Title: HNMT Histamine N-methyltransferase in Bos taurus

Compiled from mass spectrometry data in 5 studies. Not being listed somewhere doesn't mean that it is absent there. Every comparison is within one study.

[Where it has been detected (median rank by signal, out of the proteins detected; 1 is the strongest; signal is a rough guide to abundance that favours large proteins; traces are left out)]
- peripheral blood lymphocytes  #1000 of 1900 (1 study)
- soft palate epithelial cells (Bos taurus with Foot-and-mouth disease virus)  #1400 of 2400 (1 study)
- kidney  #3500 of 5200 (1 study)

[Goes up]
- heat inactivation after EV depletion vs no heat inactivation [small extracellular vesicles isolated by ultracentrifugation from foetal bovine serum]: 1.9-fold (n=3)
- conventional differentiation medium vs undifferentiated myoblasts in myoblast medium [primary bovine myoblast lines derived from skeletal muscle and expanded in culture]: 1.7-fold (n=2)

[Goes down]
- pokeweed mitogen (48 h) vs unstimulated, in BNP immune deviant cows [peripheral blood lymphocytes of cows whose calves had bovine neonatal pancytopenia (immune deviant phenotype)]: 11-fold (n=2)